Rbm25l1 (RNA binding motif protein 25-like 1), Rattus norvegicus

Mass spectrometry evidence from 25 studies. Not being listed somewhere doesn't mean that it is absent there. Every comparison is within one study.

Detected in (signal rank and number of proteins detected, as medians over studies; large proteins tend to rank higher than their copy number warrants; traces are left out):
- heart primordium  #520 of 7200 (1 study)
- primitive heart tube  #660 of 7100 (1 study)
- INS-1 cells  #1100 of 5000 (1 study)
- testis  #1500 of 4400 (2 studies, 1400 to 1600)
- kidney  #1900 of 7300 (3 studies, 1800 to 2700)
- atrial cardiomyocytes  #1500 of 4400 (1 study)
- lung  #1700 of 5100 (1 study)
- astrocytes  #1400 of 3700 (1 study)
- cortical neurons  #1400 of 3300 (2 studies, 1200 to 1600)
- PC12 cells  #1500 of 3600 (1 study)
- cultured neuronal cells  #2000 of 6300 (1 study)
- heart left ventricle  #1500 of 3400 (1 study)
- thymus  #1600 of 3800 (1 study)
- nucleus accumbens  #1900 of 4600 (1 study)
- oligodendrocyte precursor cells  #1700 of 3400 (1 study)
- right atrium  #2300 of 5700 (1 study)
- hippocampus  #2700 of 6800 (2 studies, 2200 to 3200)
- skeletal muscle  #2000 of 3400 (1 study)
- liver  #2200 of 4200 (4 studies, 1400 to 2900)
- right ventricle  #2500 of 5300 (1 study)
- left atrium  #2600 of 5600 (1 study)
- left ventricle  #2500 of 5400 (1 study)
- medial amygdala  #2700 of 4500 (1 study)
- spermatids  #2800 of 4200 (1 study)
- spermatocytes  #2900 of 4300 (1 study)
- Sertoli cells  #3000 of 4400 (1 study)

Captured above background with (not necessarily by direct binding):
- UV crosslinked vs non-crosslinked, phenylephrine-treated cells [RNA-interactome-capture pull-downs from cultured neonatal rat cardiomyocytes]: 2.5× (n=2)

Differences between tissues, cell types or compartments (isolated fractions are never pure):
- testis vs kidney [Rattus norvegicus]: 1.6× higher (n=4)
- testis vs liver [Rattus norvegicus]: 1.8× higher (n=3)